Chlorocebus sabaeus PWP1 homolog, endonuclein (PWP1)

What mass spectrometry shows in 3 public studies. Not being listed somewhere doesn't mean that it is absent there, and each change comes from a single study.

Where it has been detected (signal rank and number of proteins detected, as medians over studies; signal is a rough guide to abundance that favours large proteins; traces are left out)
  COS-7 cells [#2200 of 7900 (1 study)]
  Vero E6 cells (Chlorocebus sabaeus with Severe acute respiratory syndrome coronavirus 2) [#2400 of 4300 (2 studies, 1600 to 3200)]
  Vero E6 cells [#3500 of 6100 (1 study)]